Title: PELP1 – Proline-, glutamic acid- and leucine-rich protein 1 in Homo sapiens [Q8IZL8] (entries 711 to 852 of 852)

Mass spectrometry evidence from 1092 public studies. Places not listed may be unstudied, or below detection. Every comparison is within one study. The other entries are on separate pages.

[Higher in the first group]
• hepatocellular carcinoma tumor vs adjacent non-tumor tissue, in liver tissue from patients with hepatocellular carcinoma: 3-fold (n=124)
• lymphocyte-rich hepatocellular carcinoma vs adjacent normal tissue, in formalin-fixed paraffin-embedded liver tissue from patients with hepatocellular carcinoma: 2.9-fold (n=13)
• pancreatoblastoma vs acinar cell carcinoma, in formalin-fixed paraffin-embedded pancreas tissue from people: 1.8-fold (n=10)
• day 18 vs day 0 of neuronal induction, 3D culture, in human ReNcell neural stem cells differentiated into neurons: 1.4-fold (n=2)
• oxaliplatin vs untreated, both with scramble siRNA, in human SW620 colorectal cancer cells: 1.8-fold (n=3)
• MVA infection (12 h) vs mock-infected (12 h), in PMA-differentiated human THP-1 macrophages: 1.3-fold (n=2)
• H2O2 (60 min) vs untreated, in chromatin fraction of human U2OS cells: 1.6-fold (n=4)
• TA shRNA knockdown vs no knockdown, both with doxycycline for 9 days, in human WaGa Merkel cell carcinoma cells: 1.6-fold (n=3)
• TA shRNA knockdown vs wild type (10 days), in human WaGa Merkel cell carcinoma cells: 2-fold (n=3)

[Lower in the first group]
• BT-549 triple-negative breast cancer cells vs non-tumorigenic MCF-10A cells, in human BT-549 breast cancer cells vs human MCF-10A breast epithelial cells: 1.7-fold (n=9)
• hESC-macrophage engraftment vs no macrophages, day 3, in engineered cardiac microtissues from human embryonic stem cell-derived cardiomyocytes and fibroblasts: 1.6-fold (n=7)
• day 43 vs day 0 of differentiation, in human cerebral organoids derived from stem cells: 1.4-fold (n=4)
• day 70 vs day 0 of differentiation, in human cerebral organoids derived from stem cells: 1.5-fold (n=4)
• day 120 vs day 0 of differentiation, in human cerebral organoids derived from stem cells: 1.6-fold (n=4)
• NDUFB10 knockout vs wild type, in human HEK293T cells: 1.6-fold (n=3)
• MG132 vs DMSO in cysteine-free medium, in human HEK293T cells: 1.6-fold (n=4)
• day 12 of hepatogenic differentiation vs day 0 undifferentiated, in human induced pluripotent stem cells undergoing hepatogenic differentiation: 2.2-fold (n=4)
• day 12 of HC3X differentiation vs day 0 undifferentiated, in human induced pluripotent stem cells undergoing hepatogenic differentiation: 2.7-fold (n=4)
• day 20 of HC3X differentiation vs day 0 undifferentiated, in human induced pluripotent stem cells undergoing hepatogenic differentiation: 2.5-fold (n=4)
• HNF4A DNA-binding domain deletion vs wild type, at day 16, in immature hepatocytes (day 16 of differentiation) derived from human embryonic stem cells: 1.6-fold (n=4)
• serum-free substitute vs fetal bovine serum at seeding, 1 week culture, in 3D spheroids of primary human hepatocytes: quantified only in FBS week 1 (n=4)
• PSTK knockout vs wild type, in human HT-1080 cells: 3.8-fold (n=5)
• PSTK knockout vs wild type, both treated with BSO, in human HT-1080 cells: 3.7-fold (n=5)
• 25 µM mitragynine (24 h) vs DMSO vehicle, in human HT-29 colorectal adenocarcinoma cells: 1.7-fold (n=5)
• Ngn2-induced neurons (18 days) vs hiPSCs, in human hiPSC-derived Ngn2-induced neurons vs human hiPSCs: 1.7-fold (n=2)
• day 1 vs day 0 of neuronal differentiation, in H9 human embryonic stem cells differentiating into induced neurons by NGN2 induction: 1.4-fold (n=2)
• day 2 vs day 0 of neuronal differentiation, in H9 human embryonic stem cells differentiating into induced neurons by NGN2 induction: 1.5-fold (n=2)
• day 4 vs day 0 of neuronal differentiation, in H9 human embryonic stem cells differentiating into induced neurons by NGN2 induction: 1.4-fold (n=2)
• day 6 vs day 0 of neuronal differentiation, in H9 human embryonic stem cells differentiating into induced neurons by NGN2 induction: 1.6-fold (n=2); this study has 3 more such comparisons
• 9 days of differentiation vs undifferentiated iPSCs, in human iPSC-derived NGN2-induced glial-free excitatory neurons (igNeurons) differentiated from iPSCs: 1.7-fold (n=3)
• day 40 neurons vs undifferentiated iPSCs, in human iPSC-derived NGN2-induced glial-free excitatory neurons (igNeurons) differentiated from iPSCs: 5.2-fold (n=3)
• iPSC-derived endothelial cells (day 21) vs undifferentiated iPSCs, in human iPSC-derived endothelial cells vs human induced pluripotent stem cells: 2.6-fold (n=3)
• day 17 of differentiation vs day 0, in human induced pluripotent stem cells differentiated into keratinocytes in culture: 1.8-fold (n=5)
• day 10 of neuronal differentiation vs undifferentiated iPSCs, in human KOLF2.1J iPSCs differentiated into neurons in culture: 1.6-fold (n=5)
• day 14 of neuronal differentiation vs undifferentiated iPSCs, in human KOLF2.1J iPSCs differentiated into neurons in culture: 1.7-fold (n=5)
• day 21 of neuronal differentiation vs undifferentiated iPSCs, in human KOLF2.1J iPSCs differentiated into neurons in culture: 1.9-fold (n=5)
• day 28 of neuronal differentiation vs undifferentiated iPSCs, in human KOLF2.1J iPSCs differentiated into neurons in culture: 2.4-fold (n=5)
• day 13 of differentiation vs day 0 iPSCs, in human Ff-I01 iPSCs differentiated into hepatocyte-like cells in 2D culture: 1.4-fold (n=3)
• day 17 of differentiation vs day 0 iPSCs, in human Ff-I01 iPSCs differentiated into hepatocyte-like cells in 2D culture: 1.4-fold (n=2)
• day 21 of differentiation vs day 0 iPSCs, in human Ff-I01 iPSCs differentiated into hepatocyte-like cells in 2D culture: 2.2-fold (n=3)
• hepatocellular carcinoma vs intrahepatic cholangiocarcinoma on normal liver, in fresh-frozen tumour tissue from patients with liver or bile duct cancers: 7.5-fold (n=6)
• MDA-MB-231 triple-negative breast cancer cells vs non-tumorigenic MCF-10A cells, in human MDA-MB-231 breast cancer cells vs human MCF-10A breast epithelial cells: 4.3-fold (n=9)
• MMP15 siRNA vs control siRNA, in conditioned medium of human MIA PaCa-2 cells: 1.5-fold (n=3)
• PMA vs untreated, in human MO3.13 oligodendroglial cell line: 1.7-fold (n=3)
• PC3 prostate cancer cells vs benign RWPE-1 cells, both in MEM, in human PC3 prostate cancer cells vs human RWPE-1 benign prostate epithelial cells: 1.8-fold (n=3)
• reconditioning with whole blood vs decellularized, in tissue-engineered human veins: 1.4-fold (n=15)

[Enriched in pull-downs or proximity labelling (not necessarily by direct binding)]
• GFP-ELOF1 pull-down vs GFP alone, untreated, in GFP pull-downs from chromatin-enriched fractions of human cells: 17-fold (n=4)
• GFP-ELOF1 pull-down vs GFP alone, after UV, in GFP pull-downs from chromatin-enriched fractions of human cells: 25-fold (n=4)
• mutant GFP-ELOF1 pull-down vs GFP alone, untreated, in GFP pull-downs from chromatin-enriched fractions of human cells: 33-fold (n=4)
• mutant GFP-ELOF1 pull-down vs GFP alone, after UV, in GFP pull-downs from chromatin-enriched fractions of human cells: 42-fold (n=4)
• 45S rRNA FISH+ labeling vs control, in streptavidin pull-downs of biotinylated proteins from fixed human cultured cells: 3.4-fold (n=3)
• x-alk-IAA probe with UV vs without UV, in neutravidin pull-downs of clicked probe-labeled proteins from human epithelial cancer cells: quantified only in x-alk-IAA UV (n=4)
• HMGN5-GFP pull-down vs GFP alone, in anti-GFP pull-downs from human Flp-In cells expressing GFP, induced with doxycycline: 7.9-fold (n=3)
• ADAR1 p110 wild-type bait vs GFP control bait, no interferon, in tagged-bait pull-downs from human Flp-In T-REx 293 cells: 47-fold (n=3)
• ADAR1 p150 wild-type bait vs GFP control bait, no interferon, in tagged-bait pull-downs from human Flp-In T-REx 293 cells: 25-fold (n=2)
• SRBD1-HA pull-down vs parental cells without HA tag, in anti-HA pull-downs from formaldehyde-crosslinked human HAP1 cells: 2-fold (n=4)
• UTP4-GFP pull-down vs control, in anti-GFP pull-downs from human HCT116 cells: 3.3-fold (n=3)
• RPN11-tag pull-down vs untagged wild-type control, both crosslinked, in streptavidin pull-downs from human HCT116 cells: quantified only in RPN11 bait (n=2)
• G73,74A FUBI-eS30-StHA pull-down vs HASt-GFP pull-down, in StrepTactin pull-downs from human HEK293 Flp-In T-REx cells: quantified only in G73,74A mutant (n=3)
• G74V FUBI-eS30-StHA pull-down vs HASt-GFP pull-down, in StrepTactin pull-downs from human HEK293 Flp-In T-REx cells: quantified only in G74V mutant (n=3)
• KAT6A wild-type pull-down vs GFP alone, in anti-FLAG pull-downs from human HEK293 cells stably expressing FLAG-HA-tagged proteins: quantified only in KAT6A wild-type (n=2)
• KAT6A WH1 KQ-AA mutant pull-down vs GFP alone, in anti-FLAG pull-downs from human HEK293 cells stably expressing FLAG-HA-tagged proteins: quantified only in KAT6A WH1 mutant (n=3)
• EPOP wild-type pull-down vs GFP alone, in anti-FLAG pull-downs from human HEK293 cells stably expressing FLAG-HA-EPOP vs anti-FLAG pull-downs from human HEK293 cells stably expressing FLAG-HA-GFP: 2.8-fold (n=4)
• EPOP L40A pull-down vs GFP alone, in anti-FLAG pull-downs from human HEK293 cells stably expressing FLAG-HA-EPOP vs anti-FLAG pull-downs from human HEK293 cells stably expressing FLAG-HA-GFP: 6.3-fold (n=4)
• K57A-Rlig1 pull-down vs bead control, unstressed cells, in pull-downs with recombinant K57A-Rlig1 from lysates of human HEK293 Rlig1-knockout cells vs pull-downs with beads alone from lysates of human HEK293 Rlig1-knockout cells: 6.2-fold (n=3)
• BmTyr with Cu labeling vs untransfected, in human HEK293T cells, nucleus proximity-labeling samples: 25-fold (n=3)
• H1.2 pull-down vs empty beads, in Strep-Tactin pull-downs from human HEK293T cell lysate: quantified only in H1.2 (n=3)
• BioID-Myc-EYA4 pull-down vs BioID-Myc alone, in streptavidin pull-downs of biotinylated proteins from human HEK293T cells expressing BioID-Myc constructs: 4.6-fold (n=4)
• K1 anti-dsRNA antibody pull-down vs control, after RNase T1 treatment, in anti-dsRNA antibody pull-downs from RNase T1-treated human HEK293T cell lysate: 6.2-fold (n=4)
• VPS72 antibody IP vs GFP antibody IP, in native mononucleosome chromatin immunoprecipitates from human HEK293T cells: 9.9-fold (n=2)
• MBD3-3xFLAG pull-down vs untagged control pull-down, in anti-FLAG pull-downs from nuclear extract of human induced pluripotent stem cells: 2.9-fold (n=3)
• GFP-USP7 pull-down vs GFP alone, in anti-GFP pull-downs from human K562 cells: quantified only in GFP-USP7 (n=3)
• ERα-Flag BAR without doxycycline vs with doxycycline (ERα-Flag silenced), in anti-Flag BAR pull-downs from human MCF7-Tet-Off cells with inducible ERα-Flag: 2.8-fold (n=3)
• CXXC1 pull-down vs IgG control, in anti-IgG, anti-CXXC1 and anti-SETD1 immunoprecipitations from human multiple myeloma cells: 2.8-fold (n=4)
• EVI1 IP vs IgG IP, in 4x PLASS control cells, in anti-EVI1 immunoprecipitates from nuclear lysates of human MUTZ3 cells vs IgG control immunoprecipitates from nuclear lysates of human MUTZ3 cells: quantified only in EVI1 IP PLASS (n=3)
• EVI1 IP vs IgG IP, in 4x PLDLS cells, in anti-EVI1 immunoprecipitates from nuclear lysates of human MUTZ3 cells vs IgG control immunoprecipitates from nuclear lysates of human MUTZ3 cells: quantified only in EVI1 IP PLDLS (n=3)
• anti-BCOR pull-down vs rabbit IgG, DMSO-treated cells, in RIME pull-downs from human OCI-Ly7 lymphoma cells: 4.5-fold (n=4)
• anti-PCGF6 pull-down vs rabbit IgG, DMSO-treated cells, in RIME pull-downs from human OCI-Ly7 lymphoma cells: 63-fold (n=4)
• miniTurbo-mCherry-p62 proximity labelling vs mCherry-p62 without miniTurbo, in streptavidin pull-downs of biotinylated proteins from human RPE1 cells stably expressing mCherry-p62: 2.7-fold (n=4)
• UVC-irradiated EdU-labelled vs non-irradiated EdU-labelled, in anti-EdU/streptavidin pull-downs of repaired chromatin from hTert-immortalised human skin fibroblasts: 2.6-fold (n=3)
• UVC-irradiated EdU-labelled vs UVC-irradiated unlabelled, in anti-EdU/streptavidin pull-downs of repaired chromatin from hTert-immortalised human skin fibroblasts: 2-fold (n=3)
• Flag-EZH2 pull-down vs control pull-down without Flag-EZH2, in anti-Flag pull-downs from nuclear extracts of human ST88-14 cells: quantified only in ST88-14 Flag-EZH2 (n=3)
• NS5 BioID vs negative control, in BioID proximity-labelled proteins from human T-REx HEK293 cells: 11-fold (n=4)
• PARP1-GFP pull-down vs GFP alone, both UV-C irradiated, in anti-GFP pull-downs from human U2OS (FRT) cells expressing GFP-tagged proteins: quantified only in PARP1, UV (n=4)
• HA-RPB3 pull-down vs untagged control pull-down, in anti-HA pull-downs of the chromatin fraction from human U2OS SPT6-AID cells: 3.6-fold (n=3)
• YFP-PML pull-down vs wild-type control pull-down, both untreated, in anti-GFP nanobody pull-downs from nuclear extracts of human U2OS cells: 8.3-fold (n=4)
• YFP-PML pull-down vs wild-type control pull-down, both treated with 1 uM arsenic for 2 h, in anti-GFP nanobody pull-downs from nuclear extracts of human U2OS cells: 12-fold (n=4)
• anti-SUMO2/3 IP vs control IgG IP, in SENP3 knockout cells, in immunoprecipitates from human U2OS cells: quantified only in KO SUMO2/3 IP (n=3)
• TurboID-TAp53β pull-down vs TurboID alone, in streptavidin pull-downs from human U2OS Flp-In T-REx cells expressing TurboID fusions, induced with tetracycline for 24 h: 3.6-fold (n=3)
• ARID1A antibody pull-down vs IgG control, in anti-ARID1A co-immunoprecipitations from human UROtsa urothelial cells: 2.8-fold (n=3)

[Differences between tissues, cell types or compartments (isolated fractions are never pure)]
• embryonal carcinoma cells vs foreskin fibroblasts, in Homo sapiens: 1.9-fold higher (n=3)
• immune-enriched vs tumor-enriched cellular neighborhood, in archival FFPE triple-negative breast cancer tissue, laser-microdissected cellular neighborhoods: 1.7-fold lower (n=4)
• nucleus vs cytosol, resting cells, in Homo sapiens CD4+ T cells: 5.8-fold higher (n=3)
• isolated cerebral vessels vs bulk cortical tissue, in cortical brain tissue of healthy adult humans: 8.4-fold higher (n=4)
• nucleus vs cytoplasm in mock-infected cells, in Homo sapiens cultured cells: 70-fold higher (n=4)
• FOXJ1-positive vs FOXJ1-negative epithelium, in laser-microdissected epithelial cells from human fallopian tube lesions and high-grade serous carcinoma: 1.6-fold lower (n=25)
• fibroblasts vs iPSCs, in Homo sapiens: 1.6-fold lower (n=3)
• foreskin fibroblasts vs H9 embryonic stem cells, in Homo sapiens: 1.4-fold lower (n=3)
• foreskin fibroblasts vs HS980 embryonic stem cells, in Homo sapiens: 1.3-fold lower (n=3)
• HCT116 vs HCT15 cells, both with BSA vehicle, in Homo sapiens: 1.9-fold lower (n=6)
• nuclear fraction vs cytoplasmic fraction, in Homo sapiens HEK293F cells: 45-fold higher (n=4)
• microsomes vs cell lysate, in human HEK293T cells expressing cleavable epitope-tagged REEP5: 1.9-fold higher (n=3)
• microsomes vs cell lysate, in human HEK293T cells expressing cleavable epitope-tagged SEC61b: 2.3-fold higher (n=3)
• hepatic stellate cells vs hepatocytes, in Homo sapiens: 2.3-fold higher (n=3)
• Huh-7 Lunet hepatoma cells vs HEK293 cells, in Homo sapiens: 1.9-fold lower (n=4)
• HUVECs vs iPSCs, in Homo sapiens: 3.6-fold lower (n=3)
• neurites vs somata, wild-type ZNF804A, in Homo sapiens iPSC-derived cortical neurons: 2.8-fold lower (n=5)
• KURAMOCHI vs OVSAHO cells, in Homo sapiens: 1.6-fold higher (n=6)
• KURAMOCHI vs CAOV3 cells, in Homo sapiens: 1.6-fold higher (n=6)
• liver sinusoidal endothelial cells vs hepatocytes, in Homo sapiens: 2-fold higher (n=3)
• extracellular vesicle fraction vs soluble factor fraction, in serum-free conditioned medium of human MRC5 lung fibroblasts: 7.2-fold higher (n=5)
• nucleus vs whole cell input, in human neural stem cells: 2.9-fold higher (n=4)
• nucleus vs cytosol, in human neural stem cells: 5.5-fold higher (n=4)
• RKO cells vs iPSCs, in Homo sapiens: 2.5-fold lower (n=3)

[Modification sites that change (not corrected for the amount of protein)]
• K216 acetylation (Q8IZL8): HDAC3 knockout with catalytically inactive HDAC3 vs wild type, in human HAP1 cells: 1.3-fold higher (n=3)
• K495 acetylation (Q8IZL8): HDAC3 knockout with catalytically inactive HDAC3 vs wild type, in human HAP1 cells: 1.5-fold higher (n=3)
• S1043 phosphorylation (Q8IZL8): cisplatin for 24 h vs untreated, V5 control cells, in human OVCAR5 ovarian cancer cells: 2-fold higher (n=4)
• S1043 phosphorylation (Q8IZL8): 4 days vs 0 min of differentiation, in human pluripotent stem cells differentiating into cerebral organoids: 1.9-fold higher (n=4)
• S1043 phosphorylation (Q8IZL8): 8 days vs 0 min of differentiation, in human pluripotent stem cells differentiating into cerebral organoids: 1.5-fold higher (n=4)
• S477 phosphorylation (Q8IZL8): 2 µM rosiglitazone vs solvent control, in differentiated human SGBS adipocytes at day 12: 2.9-fold lower (n=4)
• S477 phosphorylation (Q8IZL8): differentiated adipocytes (solvent) vs preadipocytes, in differentiated human SGBS adipocytes at day 12 vs human SGBS preadipocytes: 2.4-fold higher (n=4)
• S481 phosphorylation (Q8IZL8): cardiac progenitor cell EVs (30 min) vs PBS, in human HMEC-1 microvascular endothelial cells: 1.6-fold higher (n=3)
• S481 phosphorylation (Q8IZL8): okadaic acid vs untreated, in human retinal pigment epithelial cells: 1.3-fold lower (n=3)
• S481 phosphorylation (Q8IZL8): 2 µM rosiglitazone vs solvent control, in differentiated human SGBS adipocytes at day 12: 1.7-fold lower (n=4)
• S481 phosphorylation (Q8IZL8): differentiated adipocytes (solvent) vs preadipocytes, in differentiated human SGBS adipocytes at day 12 vs human SGBS preadipocytes: 1.7-fold higher (n=4)
• S481 phosphorylation (Q8IZL8): ETC-159 (56 h) vs vehicle, in orthotopic xenograft tumours of human HPAF-II pancreatic cancer cells in NSG mice: 1.9-fold lower (n=5)
• S734 phosphorylation (Q8IZL8): DYRK1A(WT)-SFB overexpression vs parental, in human RPE-1 retinal pigment epithelial cells: 1.5-fold higher (n=4)
• S734 phosphorylation (Q8IZL8): kinase-dead DYRK1A(K188R)-SFB vs wild-type DYRK1A-SFB overexpression, in human RPE-1 retinal pigment epithelial cells: 1.7-fold lower (n=4)
• S734 phosphorylation (Q8IZL8): additional 10% serum (10 min) vs untreated, in human SU-DHL-4 cells: 4.8-fold higher (n=4)
• S743 phosphorylation (Q8IZL8): DYRK1A(WT)-SFB overexpression vs parental, in human RPE-1 retinal pigment epithelial cells: 1.4-fold higher (n=4)
• S743 phosphorylation (Q8IZL8): kinase-dead DYRK1A(K188R)-SFB vs wild-type DYRK1A-SFB overexpression, in human RPE-1 retinal pigment epithelial cells: 1.5-fold lower (n=4)
• T1069 phosphorylation (Q8IZL8): copanlisib plus subasumstat (24 h) vs vehicle control (24 h), in human pancreatic ductal adenocarcinoma cells: 2.7-fold higher (n=3)
• T21 phosphorylation (Q8IZL8): 10% serum (10 min) vs untreated, in human HepG2 cells: 17-fold higher (n=4)
• T488 phosphorylation (Q8IZL8): okadaic acid vs untreated, in human retinal pigment epithelial cells: 1.5-fold lower (n=3)
• T647 phosphorylation (Q8IZL8): 10% serum (10 min) vs untreated, in human cardiac myocytes (HCM) in culture: 6.1-fold higher (n=4)
• T647 phosphorylation (Q8IZL8): SCF (8 min) vs untreated, in human skin-derived mast cells cultured from skin: quantified only in SCF 8 min (n=3)
• T647 phosphorylation (Q8IZL8): SCF (30 min) vs untreated, in human skin-derived mast cells cultured from skin: quantified only in SCF 30 min (n=3)
• T647 phosphorylation (Q8IZL8): SCF (8 min) vs untreated, in human skin-derived mast cells cultured from foreskin tissue: quantified only in SCF 8 min (n=3)
• T647 phosphorylation (Q8IZL8): SCF (30 min) vs untreated, in human skin-derived mast cells cultured from foreskin tissue: quantified only in SCF 30 min (n=3)
• T745 phosphorylation (Q8IZL8): Salmonella infection (30 min) vs uninfected, in human HCT116 cells: 2-fold lower (n=3)
• T745 phosphorylation (Q8IZL8): DYRK1A(WT)-SFB overexpression vs parental, in human RPE-1 retinal pigment epithelial cells: 1.4-fold higher (n=4)
• T745 phosphorylation (Q8IZL8): kinase-dead DYRK1A(K188R)-SFB vs wild-type DYRK1A-SFB overexpression, in human RPE-1 retinal pigment epithelial cells: 1.5-fold lower (n=4)